Title: Pseudomonas aeruginosa PA14_15350, Putative integrase

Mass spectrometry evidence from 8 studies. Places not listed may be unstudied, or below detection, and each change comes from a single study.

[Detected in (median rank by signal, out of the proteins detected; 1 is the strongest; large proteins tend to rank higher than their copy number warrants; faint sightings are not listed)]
- cultured cells; #1600 of 2600 (7 studies, 740 to 1900)

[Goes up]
- Pseudomonas aeruginosa UCBPP-PA14 cells in MOPS minimal medium | nutrient-replete growth vs 48 h nitrogen starvation | 3.8x (n=4)
- Pseudomonas aeruginosa PA14 liquid cultures | 3 h vs 1 h of growth | 1.7x (n=4)

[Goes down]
- Pseudomonas aeruginosa PA14 liquid cultures | 6 h vs 1 h of growth | 1.6x (n=4)
- Pseudomonas aeruginosa PA14 liquid cultures | 10 h vs 1 h of growth | 1.7x (n=4)